5566901 Fumarylacetoacetase-like C-terminal domain-containing protein, Aedes aegypti

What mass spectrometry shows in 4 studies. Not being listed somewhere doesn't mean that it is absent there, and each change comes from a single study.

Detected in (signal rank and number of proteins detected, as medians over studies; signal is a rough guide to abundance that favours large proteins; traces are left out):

• Aag-2 cells; #200 of 1400 (1 study)
• midgut; #370 of 2900 (1 study)
• larva; #290 of 860 (1 study)
• Aag-2 cells (Aedes aegypti with Chikungunya virus); #360 of 1300 (1 study)
• adult female; #270 of 450 (1 study)
• testis (Aedes aegypti with Wolbachia pipientis); #1000 of 2400 (1 study)

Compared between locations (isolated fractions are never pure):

• early embryo vs testis, in Aedes aegypti: quantified only in testis (n=3)